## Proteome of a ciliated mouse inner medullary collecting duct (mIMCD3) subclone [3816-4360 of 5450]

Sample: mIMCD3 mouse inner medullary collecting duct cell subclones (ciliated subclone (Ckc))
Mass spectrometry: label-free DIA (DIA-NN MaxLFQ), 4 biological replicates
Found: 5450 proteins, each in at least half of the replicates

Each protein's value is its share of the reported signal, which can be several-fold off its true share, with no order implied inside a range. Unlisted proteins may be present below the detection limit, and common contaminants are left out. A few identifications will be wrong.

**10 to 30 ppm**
Alanine--tRNA ligase, mitochondrial (Aars2)
ATP-dependent translocase ABCB1 (Abcb1b)
Mitochondrial potassium channel ATP-binding subunit (Abcb8)
Abl interactor 2 (Abi2)
Tyrosine-protein kinase ABL2 (Abl2)
Cytoplasmic aconitate hydratase (Aco1)
Acyl-coenzyme A thioesterase 3 (Acot3)
Disintegrin and metalloproteinase domain-containing protein 10 (Adam10)
Disintegrin and metalloproteinase domain-containing protein 17 (Adam17)
Apoptosis-enhancing nuclease (Aen)
Arf-GAP domain and FG repeat-containing protein 2 (Agfg2)
Acylglycerol kinase, mitochondrial (Agk)
1-acyl-sn-glycerol-3-phosphate acyltransferase gamma (Agpat3)
1-acyl-sn-glycerol-3-phosphate acyltransferase epsilon (Agpat5)
Protein ELYS (Ahctf1)
Transcription factor Gibbin (Ahdc1)
Axin interactor, dorsalization-associated protein (Aida)
A-kinase anchor protein 10, mitochondrial (Akap10)
Akirin-2 (Akirin2)
RAC-beta serine/threonine-protein kinase (Akt2)
CD166 antigen (Alcam)
Succinate-semialdehyde dehydrogenase, mitochondrial (Aldh5a1)
Alpha-1,3/1,6-mannosyltransferase ALG2 (Alg2)
Alpha-ketoglutarate-dependent dioxygenase alkB homolog 3 (Alkbh3)
ALS2 C-terminal-like protein (Als2cl)
Angiomotin (Amot)
AMP deaminase 3 (Ampd3)
Anaphase-promoting complex subunit 4 (Anapc4)
Ankyrin repeat and LEM domain-containing protein 2 (Ankle2)
Ankyrin repeat domain-containing protein 40 (Ankrd40)
Anillin (Anln)
Annexin A11 (Anxa11)
AP-3 complex subunit delta-1 (Ap3d1)
Arf-GAP with Rho-GAP domain, ANK repeat and PH domain-containing protein 1 (Arap1)
Rho guanine nucleotide exchange factor 17 (Arhgef17)
ARL14 effector protein (Arl14ep)
cAMP-regulated phosphoprotein 19 (Arpp19)
Arylsulfatase A (Arsa)
Endoplasmic reticulum transmembrane helix translocase (Atp13a1)
Polyamine-transporting ATPase 13A3 (Atp13a3)
ATP synthase mitochondrial F1 complex assembly factor 1 (Atpaf1)
Aurora kinase A (Aurka)
Galactosylgalactosylxylosylprotein 3-beta-glucuronosyltransferase 3 (B3gat3)
Tyrosine-protein kinase BAZ1B (Baz1b)
HMG box transcription factor BBX (Bbx)
B-cell lymphoma/leukemia 10 (Bcl10)
Breakpoint cluster region protein (Bcr)
Baculoviral IAP repeat-containing protein 5 (Birc5)
Biogenesis of lysosome-related organelles complex 1 subunit 1 (Bloc1s1)
Biogenesis of lysosome-related organelles complex 1 subunit 3 (Bloc1s3)
Flavin reductase (NADPH) (Blvrb)
Biorientation of chromosomes in cell division protein 1-like 1 (Bod1l)
BLOC-1-related complex subunit 7 (Borcs7)
BRCA1-associated protein (Brap)
Integrator complex assembly factor BRAT1 (Brat1)
Bromodomain-containing protein 7 (Brd7)
Peregrin (Brpf1)
Cell adhesion molecule 4 (Cadm4)
Calcium-binding and coiled-coil domain-containing protein 1 (Calcoco1)
Calmodulin-regulated spectrin-associated protein 3 (Camsap3)
Calpain-5 (Capn5)
Caspase recruitment domain-containing protein 19 (Card19)
F-actin-uncapping protein LRRC16A (Carmil1)
Cystathionine beta-synthase (Cbs)
Chromobox protein homolog 2 (Cbx2)
Coiled-coil and C2 domain-containing protein 1A (Cc2d1a)
Coiled-coil domain-containing protein 102A (Ccdc102a)
Coiled-coil domain-containing protein 25 (Ccdc25)
Girdin (Ccdc88a)
Cyclin-L2 (Ccnl2)
CD109 antigen (Cd109)
Translation initiation factor eIF2 assembly protein (Cdc123)
Cell division cycle protein 20 homolog (Cdc20)
Cell division cycle protein 27 homolog (Cdc27)
Hsp90 co-chaperone Cdc37-like 1 (Cdc37l1)
Cell division cycle-associated protein 3 (Cdca3)
Sororin (Cdca5)
Cell division cycle-associated 7-like protein (Cdca7l)
Cyclin-dependent kinase 13 (Cdk13)
Cyclin-dependent kinase 19 (Cdk19)
Cyclin-dependent kinase 5 (Cdk5)
CDK5 regulatory subunit-associated protein 2 (Cdk5rap2)
Cyclin-dependent kinase 7 (Cdk7)
DNA replication factor Cdt1 (Cdt1)
CCAAT/enhancer-binding protein beta (Cebpb)
Protein CEBPZOS (Cebpzos)
Centromere-associated protein E (Cenpe)
Centromere protein K (Cenpk)
Centrosomal protein of 131 kDa (Cep131)
Centrosomal protein of 170 kDa (Cep170)
Serine/threonine-protein kinase Chk1 (Chek1)
Chitinase domain-containing protein 1 (Chid1)
Rab proteins geranylgeranyltransferase component A 1 (Chm)
CDGSH iron-sulfur domain-containing protein 2 (Cisd2)
Cytoskeleton-associated protein 2 (Ckap2)
Cyclin-dependent kinases regulatory subunit 2 (Cks2)
CAP-Gly domain-containing linker protein 2 (Clip2)
Claspin (Clspn)
Protein CMSS1 (Cmss1)
CKLF-like MARVEL transmembrane domain-containing protein 4 (Cmtm4)
Metal transporter CNNM3 (Cnnm3)
CCR4-NOT transcription complex subunit 10 (Cnot10)
CCR4-NOT transcription complex subunit 11 (Cnot11)
CCR4-NOT transcription complex subunit 6 (Cnot6)
2',3'-cyclic-nucleotide 3'-phosphodiesterase (Cnp)
Conserved oligomeric Golgi complex subunit 6 (Cog6)
Conserved oligomeric Golgi complex subunit 8 (Cog8)
COMM domain-containing protein 9 (Commd9)
Catechol O-methyltransferase domain-containing protein 1 (Comtd1)
COP9 signalosome complex subunit 7b (Cops7b)
2-methoxy-6-polyprenyl-1,4-benzoquinol methylase, mitochondrial (Coq5)
Atypical kinase COQ8B, mitochondrial (Coq8b)
Cytochrome c oxidase subunit 7B, mitochondrial (Cox7b)
Cytoplasmic polyadenylation element-binding protein 4 (Cpeb4)
Copine-2 (Cpne2)
Complement component receptor 1-like protein (Cr1l)
Carnitine O-acetyltransferase (Crat)
Histone lysine acetyltransferase CREBBP (Crebbp)
Cysteine-rich protein 2 (Crip2)
Cartilage-associated protein (Crtap)
Macrophage colony-stimulating factor 1 (Csf1)
Di-N-acetylchitobiase (Ctbs)
CTD small phosphatase-like protein 2 (Ctdspl2)
Alpha-catulin (Ctnnal1)
CTP synthase 2 (Ctps2)
Cathepsin O (Ctso)
CWF19-like protein 2 (Cwf19l2)
Cysteine and histidine-rich protein 1 (Cyhr1)
Ubiquitin carboxyl-terminal hydrolase CYLD (Cyld)
CXXC motif containing zinc binding protein (Czib)
Diacylglycerol lipase-beta (Daglb)
Acyl-CoA-binding protein (Dbi)
DDB1- and CUL4-associated factor 1 (Dcaf1)
m7GpppN-mRNA hydrolase (Dcp2)
Dynactin subunit 4 (Dctn4)
DCN1-like protein 5 (Dcun1d5)
ATP-dependent DNA helicase DDX31 (Ddx31)
DENN domain-containing protein 4C (Dennd4c)
Short-chain dehydrogenase/reductase 3 (Dhrs3)
ATP-dependent RNA helicase DHX30 (Dhx30)
DIS3-like exonuclease 2 (Dis3l2)
Disks large homolog 3 (Dlg3)
DmX-like protein 1 (Dmxl1)
DnaJ homolog subfamily B member 12 (Dnajb12)
DnaJ homolog subfamily C member 9 (Dnajc9)
Deoxyribonuclease-2-alpha (Dnase2)
Dynamin-1 (Dnm1)
Dedicator of cytokinesis protein 6 (Dock6)
Deoxyhypusine hydroxylase (Dohh)
Docking protein 1 (Dok1)
Dolichol-phosphate mannosyltransferase subunit 1 (Dpm1)
Denticleless protein homolog (Dtl)
Dual specificity protein phosphatase 12 (Dusp12)
Nondiscriminating glutamyl-tRNA synthetase EARS2, mitochondrial (Ears2)
ER degradation-enhancing alpha-mannosidase-like protein 3 (Edem3)
EEF1A lysine methyltransferase 1 (Eef1akmt1)
Translation initiation factor eIF2B subunit delta (Eif2b4)
ETS-related transcription factor Elf-2 (Elf2)
ER membrane protein complex subunit 4 (Emc4)
Echinoderm microtubule-associated protein-like 4 (Eml4)
BRCA2-interacting transcriptional repressor EMSY (Emsy)
Endonuclease G, mitochondrial (Endog)
Beta-enolase (Eno3)
Band 4.1-like protein 4A (Epb41l4a)
Ephrin type-A receptor 4 (Epha4)
Epidermal growth factor receptor kinase substrate 8 (Eps8)
DNA excision repair protein ERCC-6-like (Ercc6l)
Erythroferrone (Erfe)
Erlin-1 (Erlin1)
Splicing factor ESS-2 homolog (Ess2)
Transcription factor ETV6 (Etv6)
Exosome complex component 10 (Exosc10)
Exostosin-2 (Ext2)
Oxaloacetate tautomerase FAHD1, mitochondrial (Fahd1)
Protein FAM107B (Fam107b)
Glycosaminoglycan xylosylkinase (Fam20b)
Protein FAM83G (Fam83g)
Protein FAM98A (Fam98a)
Fanconi-associated nuclease 1 (Fan1)
Fanconi anemia group A protein homolog (Fanca)
FAST kinase domain-containing protein 5, mitochondrial (Fastkd5)
Squalene synthase (Fdft1)
Fermitin family homolog 1 (Fermt1)
FH1/FH2 domain-containing protein 1 (Fhod1)
Mitochondrial fission 1 protein (Fis1)
FK506-binding protein 15 (Fkbp15)
Peptidyl-prolyl cis-trans isomerase FKBP8 (Fkbp8)
FAD-dependent oxidoreductase domain-containing protein 1 (Foxred1)
Tyrosine-protein kinase FRK (Frk)
Follistatin-related protein 1 (Fstl1)
Ferritin light chain 1 (Ftl1)
FUN14 domain-containing protein 2 (Fundc2)
UDP-glucose 4-epimerase (Gale)
N-acetylgalactosamine kinase (Galk2)
N-acetylgalactosamine-6-sulfatase (Galns)
Polypeptide N-acetylgalactosaminyltransferase 3 (Galnt3)
Glutamine amidotransferase-like class 1 domain-containing protein 1 (Gatd1)
GRIP and coiled-coil domain-containing protein 1 (Gcc1)
Gem-associated protein 8 (Gemin8)
Glucose-fructose oxidoreductase domain-containing protein 2 (Gfod2)
ARF GTPase-activating protein GIT2 (Git2)
GEM-interacting protein (Gmip)
Nucleolar GTP-binding protein 2 (Gnl2)
GON-4-like protein (Gon4l)
Golgi reassembly-stacking protein 1 (Gorasp1)
Golgi SNAP receptor complex member 1 (Gosr1)
Golgi SNAP receptor complex member 2 (Gosr2)
Gephyrin (Gphn)
GPN-loop GTPase 1 (Gpn1)
G-protein-signaling modulator 2 (Gpsm2)
Protein C10 (Grcc10)
Metabotropic glutamate receptor 1 (Grm1)
Glycogen synthase kinase-3 alpha (Gsk3a)
General transcription factor IIE subunit 2 (Gtf2e2)
HAUS augmin-like complex subunit 3 (Haus3)
HAUS augmin-like complex subunit 4 (Haus4)
Histone deacetylase 7 (Hdac7)
HEAT repeat-containing protein 5B (Heatr5b)
Probable helicase with zinc finger domain (Helz)
Protein HEXIM1 (Hexim1)
Abasic site processing protein HMCES (Hmces)
High mobility group protein HMG-I/HMG-Y (Hmga1)
3-hydroxy-3-methylglutaryl-coenzyme A reductase (Hmgcr)
Non-histone chromosomal protein HMG-17 (Hmgn2)
Hyaluronan mediated motility receptor (Hmmr)
Protein Hook homolog 1 (Hook1)
Protein Hook homolog 2 (Hook2)
Histone PARylation factor 1 (Hpf1)
Heat shock factor protein 1 (Hsf1)
Huntingtin (Htt)
Intraflagellar transport protein 172 homolog (Ift172)
Inner centromere protein (Incenp)
Insulin receptor (Insr)
Integrator complex subunit 14 (Ints14)
Interferon regulatory factor 2 (Irf2)
Iron-sulfur cluster assembly 1 homolog, mitochondrial (Isca1)
Interferon-stimulated 20 kDa exonuclease-like 2 (Isg20l2)
E3 ubiquitin-protein ligase Itchy (Itch)
Tyrosine-protein kinase JAK1 (Jak1)
Junctional cadherin 5-associated protein (Jcad)
Jun dimerization protein 2 (Jdp2)
Probable JmjC domain-containing histone demethylation protein 2C (Jmjd1c)
E3 ubiquitin-protein ligase KCMF1 (Kcmf1)
Potassium channel subfamily K member 1 (Kcnk1)
Lysine-specific histone demethylase 1B (Kdm1b)
Lysine-specific demethylase 3A (Kdm3a)
UPF0606 protein KIAA1549 (Kiaa1549)
Kinesin-like protein KIF13A (Kif13a)
Kinesin-like protein KIF16B (Kif16b)
Kinesin-like protein KIF20B (Kif20b)
Kinesin-like protein KIF22 (Kif22)
Kinesin-like protein KIF2C (Kif2c)
Kinesin-like protein KIF3B (Kif3b)
Kinesin-associated protein 3 (Kifap3)
Kinesin light chain 4 (Klc4)
Histone-lysine N-methyltransferase 2B (Kmt2b)
Histone-lysine N-methyltransferase 2D (Kmt2d)
Ragulator complex protein LAMTOR3 (Lamtor3)
LanC-like protein 2 (Lancl2)
La-related protein 4B (Larp4b)
LIM domain-containing protein 1 (Limd1)
LIM domain-containing protein 2 (Limd2)
LIM domain kinase 2 (Limk2)
Leishmanolysin-like peptidase (Lmln)
Serine/threonine-protein kinase LMTK2 (Lmtk2)
Lon protease homolog 2, peroxisomal (Lonp2)
Leucine-rich repeat-containing protein 20 (Lrrc20)
U7 snRNA-associated Sm-like protein LSm11 (Lsm11)
Protein LTV1 homolog (Ltv1)
Leucine zipper transcription factor-like protein 1 (Lztfl1)
MAD2L1-binding protein (Mad2l1bp)
Membrane-associated guanylate kinase, WW and PDZ domain-containing protein 1 (Magi1)
Membrane-associated guanylate kinase, WW and PDZ domain-containing protein 3 (Magi3)
Dolichyl-diphosphooligosaccharide--protein glycosyltransferase subunit MAGT1 (Magt1)
m-AAA protease-interacting protein 1, mitochondrial (Maip1)
Microtubule-associated protein 6 (Map6)
Mitogen-activated protein kinase 9 (Mapk9)
Serine/threonine-protein kinase MARK2 (Mark2)
MAP3K12-binding inhibitory protein 1 (Mbip)
MAPK regulated corepressor interacting protein 2 (Mcrip2)
MTOR-associated protein MEAK7 (Meak7)
Mediator of RNA polymerase II transcription subunit 30 (Med30)
Mediator of RNA polymerase II transcription subunit 31 (Med31)
Mediator of RNA polymerase II transcription subunit 9 (Med9)
RNA-binding E3 ubiquitin-protein ligase MEX3C (Mex3c)
Mitochondrial fission factor (Mff)
Lysosomal dipeptide transporter MFSD1 (Mfsd1)
Mitochondrial genome maintenance exonuclease 1 (Mgme1)
Melanoma inhibitory activity protein 2 (Mia2)
MICAL-like protein 2 (Micall2)
GATOR2 complex protein MIOS (Mios)
Muskelin (Mkln1)
ER membrane protein complex subunit 5 (Mmgt1)
Protein MON2 homolog (Mon2)
Motile sperm domain-containing protein 2 (Mospd2)
55 kDa erythrocyte membrane protein (Mpp1)
Large ribosomal subunit protein bL35m (Mrpl35)
Small ribosomal subunit protein uS12m (Mrps12)
Transcription termination factor 2, mitochondrial (Mterf2)
Phosphatidylinositol-3,5-bisphosphate 3-phosphatase MTMR3 (Mtmr3)
Serine/threonine-protein kinase mTOR (Mtor)
Microsomal triglyceride transfer protein large subunit (Mttp)
Myosin-7 (Myh7)
Myosin light chain 6B (Myl6b)
Unconventional myosin-Va (Myo5a)
Unconventional myosin-IXb (Myo9b)
NEDD4-binding protein 2-like 2 (N4bp2l2)
NEDD4-binding protein 3 (N4bp3)
N-acylneuraminate-9-phosphatase (Nanp)
Asparaginyl-tRNA synthetase (Nars2)
Neurochondrin (Ncdn)
SH2/SH3 adapter protein Nck1 (Nck1)
Cytoplasmic protein NCK2 (Nck2)
BOS complex subunit NCLN (Ncln)
Nuclear receptor corepressor 2 (Ncor2)
Kinetochore protein NDC80 homolog (Ndc80)
NADH dehydrogenase [ubiquinone] 1 alpha subcomplex assembly factor 2 (Ndufaf2)
NADH dehydrogenase [ubiquinone] 1 beta subcomplex subunit 7 (Ndufb7)
Protein NEDD1 (Nedd1)
Neuralized-like protein 4 (Neurl4)
Neurofibromin (Nf1)
Nuclear factor 1 C-type (Nfic)
Nucleoside diphosphate kinase 6 (Nme6)
RNA-binding protein NOB1 (Nob1)
U3 small nucleolar RNA-associated protein NOL7 (Nol7)
Nucleolar MIF4G domain-containing protein 1 (Nom1)
Nucleolar protein 9 (Nop9)
Neuroplastin (Nptn)
Sterol-4-alpha-carboxylate 3-dehydrogenase, decarboxylating (Nsdhl)
Kinetochore-associated protein NSL1 homolog (Nsl1)
Cytosolic 5'-nucleotidase 3A (Nt5c3a)
Protein N-terminal asparagine amidohydrolase (Ntan1)
NAD-capped RNA hydrolase NUDT12 (Nudt12)
Kinetochore protein Nuf2 (Nuf2)
Protein odr-4 homolog (Odr4)
Optic atrophy 3 protein homolog (Opa3)
Origin recognition complex subunit 5 (Orc5)
P2X purinoceptor 4 (P2rx4)
Prolyl 3-hydroxylase 1 (P3h1)
PAN2-PAN3 deadenylation complex catalytic subunit Pan2 (Pan2)
PAN2-PAN3 deadenylation complex subunit Pan3 (Pan3)
Pantothenate kinase 3 (Pank3)
Protein mono-ADP-ribosyltransferase PARP12 (Parp12)
Poly [ADP-ribose] polymerase 2 (Parp2)
Probable proline--tRNA ligase, mitochondrial (Pars2)
PAS domain-containing serine/threonine-protein kinase (Pask)
Protein RRP5 homolog (Pdcd11)
3-phosphoinositide-dependent protein kinase 1 (Pdpk1)
All trans-polyprenyl-diphosphate synthase PDSS2 (Pdss2)
PDZ domain-containing protein 8 (Pdzd8)
Peroxisome biogenesis factor 10 (Pex10)
ATP-dependent 6-phosphofructokinase, platelet type (Pfkp)
Phosphorylated adapter RNA export protein (Phax)
Polyhomeotic-like protein 3 (Phc3)
PH-interacting protein (Phip)
Pleckstrin homology-like domain family A member 1 (Phlda1)
Phosphatidylinositol 4-kinase alpha (Pi4ka)
GPI-anchor transamidase (Pigk)
Phosphatidylinositol 4-phosphate 3-kinase C2 domain-containing subunit alpha (Pik3c2a)
Phosphoinositide 3-kinase regulatory subunit 4 (Pik3r4)
1-phosphatidylinositol 3-phosphate 5-kinase (Pikfyve)
Phosphatidylinositol 5-phosphate 4-kinase type-2 beta (Pip4k2b)
Serine/threonine-protein kinase N1 (Pkn1)
Tissue-type plasminogen activator (Plat)
Urokinase-type plasminogen activator (Plau)
1-phosphatidylinositol 4,5-bisphosphate phosphodiesterase delta-1 (Plcd1)
Pleckstrin homology domain-containing family F member 1 (Plekhf1)
Serine/threonine-protein kinase PLK1 (Plk1)
DNA polymerase epsilon subunit 4 (Pole4)
Ribonuclease P protein subunit p20 (Pop7)
Inositol hexakisphosphate and diphosphoinositol-pentakisphosphate kinase 2 (Ppip5k2)
Protein phosphatase 1 regulatory subunit 37 (Ppp1r37)
Protein regulator of cytokinesis 1 (Prc1)
cAMP-dependent protein kinase catalytic subunit beta (Prkacb)
5'-AMP-activated protein kinase subunit gamma-2 (Prkag2)
DNA-dependent protein kinase catalytic subunit (Prkdc)
Protein arginine N-methyltransferase 9 (Prmt9)
Proline and serine-rich protein 1 (Proser1)
Pre-mRNA-processing factor 39 (Prpf39)
Proline-rich protein 11 (Prr11)
Prostasin (Prss8)
Homologous-pairing protein 2 homolog (Psmc3ip)
Pentatricopeptide repeat-containing protein 1, mitochondrial (Ptcd1)
N-acetyltaurine hydrolase (Pter)
Prostate tumor-overexpressed gene 1 protein homolog (Ptov1)
Receptor-type tyrosine-protein phosphatase mu (Ptprm)
tRNA pseudouridine synthase Pus10 (Pus10)
Splicing factor C9orf78 homolog (Q3TQI7)
Synaptic plasticity regulator PANTS (Q3U595)
UPF0711 protein C18orf21 homolog (Q5XFZ0)
Uncharacterized protein FLJ45252 homolog (Q6PIU9)
UPF0688 protein C1orf174 homolog (Q80WR5)
UPF0598 protein C8orf82 homolog (Q8VE95)
Protein Njmu-R1 (Q9CYI0)
Glutamyl-tRNA(Gln) amidotransferase subunit A, mitochondrial (Qrsl1)
Sulfhydryl oxidase 2 (Qsox2)
Ras-related protein Rab-27A (Rab27a)
Ras-related protein Rab-4A (Rab4a)
Rab5 GDP/GTP exchange factor (Rabgef1)
Rab-like protein 2A (Rabl2)
Rab-like protein 6 (Rabl6)
E3 ubiquitin-protein ligase RAD18 (Rad18)
Ras association domain-containing protein 1 (Rassf1)
Ras association domain-containing protein 7 (Rassf7)
RanBP-type and C3HC4-type zinc finger-containing protein 1 (Rbck1)
Retinoblastoma-like protein 1 (Rbl1)
RNA-binding protein 27 (Rbm27)
RNA-binding motif protein, X-linked 2 (Rbmx2)
RNA-binding protein with multiple splicing 2 (Rbpms2)
Roquin-1 (Rc3h1)
Receptor expression-enhancing protein 5 (Reep5)
Proto-oncogene c-Rel (Rel)
RAB11-binding protein RELCH (Relch)
Arginine-glutamic acid dipeptide repeats protein (Rere)
Oligoribonuclease, mitochondrial (Rexo2)
Replication factor C subunit 1 (Rfc1)
Regulatory factor X-associated protein (Rfxap)
Rhomboid-related protein 4 (Rhbdd1)
Rho-related GTP-binding protein RhoG (Rhog)
Chaperone Ric-8A (Ric8a)
Rapamycin-insensitive companion of mTOR (Rictor)
RAD50-interacting protein 1 (Rint1)
E3 ubiquitin-protein ligase RMND5A (Rmnd5a)
RING finger protein 214 (Rnf214)
E3 ubiquitin-protein ligase RNF25 (Rnf25)
mRNA-capping enzyme (Rngtt)
Rho-associated protein kinase 1 (Rock1)
Protein XRP2 (Rp2)
Ribulose-phosphate 3-epimerase (Rpe)
Ribosomal protein S6 kinase alpha-3 (Rps6ka3)
Lysine-specific demethylase 9 (Rsbn1)
Sterile alpha motif domain-containing protein 1 (Samd1)
Suppressor APC domain-containing protein 2 (Sapcd2)
Selenocysteine lyase (Scly)
Sodium channel modifier 1 (Scnm1)
Protein SCO2 homolog, mitochondrial (Sco2)
Syntenin-1 (Sdcbp)
Sentrin-specific protease 1 (Senp1)
O-phosphoseryl-tRNA(Sec) selenium transferase (Sepsecs)
Septin-8 (Septin8)
N-lysine methyltransferase SETD6 (Setd6)
Histone-lysine N-methyltransferase SETDB1 (Setdb1)
Splicing factor 3B subunit 4 (Sf3b4)
Vesicle transport protein SFT2B (Sft2d2)
Signal-induced proliferation-associated 1-like protein 3 (Sipa1l3)
SKA complex subunit 2 (Ska2)
SKA complex subunit 3 (Ska3)
Monocarboxylate transporter 1 (Slc16a1)
Sodium-coupled neutral amino acid symporter 2 (Slc38a2)
Zinc transporter ZIP10 (Slc39a10)
Probable RNA polymerase II nuclear localization protein SLC7A6OS (Slc7a6os)
Mothers against decapentaplegic homolog 5 (Smad5)
Essential MCU regulator, mitochondrial (Smdt1)
Sphingomyelin phosphodiesterase 2 (Smpd2)
SNARE-associated protein Snapin (Snapin)
Sorting nexin-15 (Snx15)
Sorbin and SH3 domain-containing protein 1 (Sorbs1)
VPS10 domain-containing receptor SorCS2 (Sorcs2)
Splicing regulatory glutamine/lysine-rich protein 1 (Srek1)
Signal recognition particle receptor subunit beta (Srprb)
AMSH-like protease (Stambpl1)
Signal transducer and transcription activator 6 (Stat6)
STEAP1 protein (Steap1)
Syntaxin-11 (Stx11)
Syntaxin-16 (Stx16)
Syntaxin-2 (Stx2)
Syntaxin-8 (Stx8)
SURP and G-patch domain-containing protein 1 (Sugp1)
ATP-dependent RNA helicase SUPV3L1, mitochondrial (Supv3l1)
Synaptojanin-2-binding protein (Synj2bp)
Synaptopodin (Synpo)
Transcription initiation factor TFIID subunit 10 (Taf10)
TAF5-like RNA polymerase II p300/CBP-associated factor-associated factor 65 kDa subunit 5L (Taf5l)
Threonine--tRNA ligase 2, cytoplasmic (Tars3)
TBC1 domain family member 5 (Tbc1d5)
Serine/threonine-protein kinase TBK1 (Tbk1)
F-box-like/WD repeat-containing protein TBL1XR1 (Tbl1xr1)
TATA-box-binding protein (Tbp)
Transcription factor 7 (Tcf7)
Tudor domain-containing protein 3 (Tdrd3)
Transcription elongation factor, mitochondrial (Tefm)
Telomeric repeat-binding factor 2 (Terf2)
Protein timeless homolog (Timeless)
TIMELESS-interacting protein (Tipin)
Tight junction protein ZO-3 (Tjp3)
Triokinase/FMN cyclase (Tkfc)
Serine/threonine-protein kinase tousled-like 2 (Tlk2)
Translation machinery-associated protein 7 (Tma7)
Transmembrane protein 237 (Tmem237)
Protein O-mannosyl-transferase TMTC3 (Tmtc3)
Thioredoxin-related transmembrane protein 1 (Tmx1)
TNFAIP3-interacting protein 1 (Tnip1)
DNA topoisomerase 2-binding protein 1 (Topbp1)
Torsin-1A-interacting protein 1 (Tor1aip1)
Torsin-2A (Tor2a)
Torsin-3A (Tor3a)
TraB domain-containing protein (Trabd)
Trafficking protein particle complex subunit 11 (Trappc11)
Trafficking protein particle complex subunit 12 (Trappc12)
Trafficking protein particle complex subunit 9 (Trappc9)
Activating signal cointegrator 1 (Trip4)
Tuberin (Tsc2)
Thiosulfate sulfurtransferase/rhodanese-like domain-containing protein 3 (Tstd3)
Tetratricopeptide repeat protein 4 (Ttc4)
Tetratricopeptide repeat protein 5 (Ttc5)
Tetratricopeptide repeat protein 9C (Ttc9c)
Transcription termination factor 2 (Ttf2)
Dolichyl-diphosphooligosaccharide--protein glycosyltransferase subunit TUSC3 (Tusc3)
Speckle targeted PIP5K1A-regulated poly(A) polymerase (Tut1)
Ubiquitin conjugation factor E4 A (Ube4a)
Ubiquitin conjugation factor E4 B (Ube4b)
Ubiquitin-like domain-containing CTD phosphatase 1 (Ublcp1)
E3 ubiquitin-protein ligase UBR3 (Ubr3)
UBX domain-containing protein 4 (Ubxn4)
Ubiquitin-conjugating enzyme E2 variant 3 (Uevld)
Ubiquitin-fold modifier-conjugating enzyme 1 (Ufc1)
Protein unc-13 homolog D (Unc13d)
RING finger protein unkempt homolog (Unk)
Uracil phosphoribosyltransferase homolog (Uprt)
Upstream stimulatory factor 2 (Usf2)
Ubiquitin carboxyl-terminal hydrolase 16 (Usp16)
Ubiquitin carboxyl-terminal hydrolase 19 (Usp19)
Ubiquitin carboxyl-terminal hydrolase 30 (Usp30)
Ubiquitin carboxyl-terminal hydrolase 42 (Usp42)
Ubiquitin carboxyl-terminal hydrolase 48 (Usp48)
UV radiation resistance-associated protein (Uvrag)
Valine--tRNA ligase, mitochondrial (Vars2)
Very low-density lipoprotein receptor (Vldlr)
Vacuolar protein sorting-associated protein 72 homolog (Vps72)
WW domain-containing adapter protein with coiled-coil (Wac)
WASH complex subunit 2 (Washc2)
WD repeat and FYVE domain-containing protein 1 (Wdfy1)
WD repeat domain-containing protein 83 (Wdr83)
WAS/WASL-interacting protein family member 1 (Wipf1)
WAS/WASL-interacting protein family member 2 (Wipf2)
Protein KIBRA (Wwc1)
mRNA decay activator protein ZFP36L2 (Zfp36l2)
Zinc finger FYVE domain-containing protein 1 (Zfyve1)
Zinc finger matrin-type protein 2 (Zmat2)
Zinc finger protein 22 (Znf22)
Zinc finger protein 330 (Znf330)
Zinc finger protein 462 (Znf462)
Zinc finger protein 609 (Znf609)
Zinc finger protein 618 (Znf618)
Zinc finger protein 771 (Znf771)